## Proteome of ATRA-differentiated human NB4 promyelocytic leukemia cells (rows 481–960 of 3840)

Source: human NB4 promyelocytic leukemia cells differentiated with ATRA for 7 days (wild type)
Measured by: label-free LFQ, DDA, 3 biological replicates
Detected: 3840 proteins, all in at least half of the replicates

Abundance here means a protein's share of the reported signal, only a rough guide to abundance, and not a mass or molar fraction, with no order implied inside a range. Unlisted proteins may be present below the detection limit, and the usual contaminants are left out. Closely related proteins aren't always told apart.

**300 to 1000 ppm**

ACAA1
ACACA
ADH5
ADK
AGPS
AHSA1
AIF1
AIFM1
AIMP1
ANP32E
ANXA3
APLP2
APMAP
ARHGEF1
ARHGEF2
BAZ1B
BCAP31
CDC42
CDC5L
CNDP2
COPB2
CORO1C
COX4I1
CPNE1
CSNK2A1/CSNK2A3
CTSS
DDX6
DOCK8
DPP3
EIF2AK2
EIF2S2
EIF3C/EIF3CL
EIF3F
EIF3L
EIF4G1
EIF4H
ERAP2
ERO1A
ERP44
ESD
ETFA
FBL
FBP1
FKBP3
FUS
G3BP1
GATD3
GLRX3
GNG2
GRPEL1
GSTK1
GYG1
HK3
HNRNPA1
HNRNPDL
HNRNPH1
HP1BP3
IFI16
IPO5
KTN1
LAMTOR1
LARS1
MAN2B1
MAPK1
MCM2
MTPN
NASP
NDUFS1
NNT
NOP58
NUP210
OGDH
PABPC1
PADI4
PDCD4
PDHB
PFKL
PGM1
PIN1
PKM
PPIF
PPP1R7
PRDX2
PRPF19
PSIP1
PSMA2
PSMA3
PSMC1
PSMC2
PSMC4
PSMD13
PSMD3
PSPC1
RAB14
RAC1
RAD50
RCC2
RHOA
RPL11
RPL23A
RPL8
RPL9
RPS14
RPS6KA1
RTCB
S100A12
SAMD9
SEPTIN2
SMARCA5
SPTBN1
SRP14
SRRT
SRSF7
SSBP1
SUPT16H
TFAM
TMED10
TMPO
TMSB10
TMX1
TOP2B
TPM3
TPP2
U2AF1/U2AF1L4
UBE2I
UBE2L6
WAS

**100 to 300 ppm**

ABCE1
ABCF1
ACADM
ACADVL
ACOT9
ACP1
ACSL3
ACTL6A
ACTR1A
ADD1
ADD3
ADPGK
ADSS2
AK3
ALDH18A1
ALDOC
ANXA2/ANXA2P2
ANXA4
ANXA7
AP1B1
AP2A1
APBB1IP
APEH
API5
APOBR
ARAP1
ARCN1
ARHGAP1
ARHGAP45
ASAH1
ATL3
ATOX1
ATP1A1
ATP2A2
ATP5F1C
ATP5PB
ATP5PD
ATP5PF
ATP6V0D1
B4DLN1 – Mitochondrial dicarboxylate carrier
BCAS2
BCCIP
BID
BIN2
BLMH
BOLA2
BSG
BTF3L4
BUB3
BZW1
CAPN1
CAPNS1
CASP1
CBX5
CCAR1
CCAR2
CD101
CD38
CDV3
CEACAM1
CELF2
CHD4
CHMP4B
CHORDC1
CKAP4
CMPK1
CMPK2
CNBP
CNP
COMT
COPE
COPS2
COPS4
CORO1B
COX5B
COX6C
COX7A2
CPD
CPSF6
CPT2
CREG1
CSK
CSNK2B
CTSZ
CYB5R3
CYBA
CYC1
DCTN1
DDB1
DDX18
DDX39A
DEK
DIAPH1
DKC1
DLAT
DNAJA2
DNAJC13
DNAJC9
DNMT1
DOCK2
DUT
ECH1
EDC4
EEF1D
EFHD2
EIF2S1
EIF3D
EIF3E
EIF3I
EIF3M
EIF5
EIF5B
EIF6
ELMO1
ELOB
ERAP1
ERH
ESYT1
ESYT2
ETFB
EVL
EWSR1
FABP5
FAH
FARSB
FAU
FDPS
FKBP1A
FKBP2
FLOT2
G3BP2
GAR1
GLRX
GLS
GMPS
GNB1
GPX1
GRB2
GRK2
HADH
HDLBP
HEXA
HIBADH
HMOX2
HNRNPH2
HNRNPLL
HNRNPUL1
HPRT1
HSD17B4
HUWE1
IARS2
ICAM3
IDH3B
IFI35
IFIT2
IGF2BP3
IGF2R
IL4I1
ILK
IRAG2
KIF5B
LAMP1
LARP1
LETM1
LGALS3BP
LIG1
LMAN1
LMAN2
LPCAT2
LRPAP1
LRRC47
LSM4
M6PR
MAP1S
MAPK14
MAPRE1
MCM6
MCTS1/MCTS2
ME2
MKI67
MLEC
MOB1A/MOB1B
MOGS
MPEG1
MTCH2
MTREX
MVP
NACA
NANS
NAP1L4
NAT10
NDUFAB1
NDUFV1
NT5C2
NUCB1
NUCB2
NUDC
NUDT21
NUP93
OGFR
OPA1
P4HA1
PAFAH1B2
PAK2
PCBP2
PDCD6
PDHA1
PDS5A
PDXK
PFKP
PGLS
PHGDH
PLCB2
PLEC
PLEKHO2
PML
PNPT1
PPP5C
PRCP
PREX1
PRKAR1A
PRKCD
PRMT1
PRPF4
PRPF40A
PRPF6
PSMA4
PSMB10
PSMB2
PSMC5
PSMD1
PSMD12
PSMD5
PSMD6
PSMD7
PSME3
PTGS1
PTPN1
PTPN11
PYGB
RAB10
RAB27A
RAB6A/RAB6B
RALY
RANBP2
RANGAP1
RBBP4
RBBP7
RBM14
RBM8A
RCC1
RNASET2
RNPS1
RPA2
RPL13
RPL18
RPL18A
RPL27
RPL30
RPL32
RPL35A
RPRD1B
RPS15
RPS21
RPS23
RPS27
RRBP1
RRP12
RSL1D1
RTN3
RTN4
S100A4
S100P
SAE1
SAMM50
SART3
SASH3
SCCPDH
SCP2
SDHA
SDHB
SEC13
SEC23B
SF3A3
SH3BGRL3
SKP1
SLC25A13
SLC2A3/SLC2A14
SLC3A2
SMCHD1
SMU1
SNRNP70
SNRPC
SNRPD2
SNRPD3
SNX2
SNX3
SNX5
SPCS2
SRI
SRM
SRP54
SRP72
SRP9
SRRM2
SSR4
STK10
STK4
STMN1
STRAP
STRN
SUCLA2
SUCLG1
SUGT1
SUN2
TAP1
TARDBP
TBCA
TBXAS1
TCERG1
TECR
TFRC
THBS1
THRAP3
THYN1
TIMM44
TMOD3
TNFAIP2
TNPO1
TOMM70
TPP1
TRAP1
TRIM25
TXNDC12
UBE2M
UCHL3
UNC13D
UPF1
USP14
USP39
USP7
VAPA
VARS1
VASP
VAT1
VBP1
VDAC3
VPS29
XRN2
YWHAH
ZC3HAV1
ZFR
ZYX